**Zymomonas mobilis ZMO0395 – Uncharacterized protein**

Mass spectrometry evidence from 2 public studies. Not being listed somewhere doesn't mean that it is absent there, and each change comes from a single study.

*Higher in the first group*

  sucrose-adapted growth vs glucose growth [cell pellets of Zymomonas mobilis ZM4 expressing Caulobacter crescentus glycosyl hydrolase GH3]: quantified only in sucrose (n=3)
  sucrose-adapted growth vs glucose growth [extracellular fraction (culture supernatant) of Zymomonas mobilis ZM4 expressing Caulobacter crescentus glycosyl hydrolase GH3]: 13-fold (n=3)
  ammonium-limited shift to N2 fixation (1 h) vs ammonium-replete control at 1 h [anaerobic minimal-medium cultures of Zymomonas mobilis ZM4 grown on glucose]: 1.5-fold (n=2)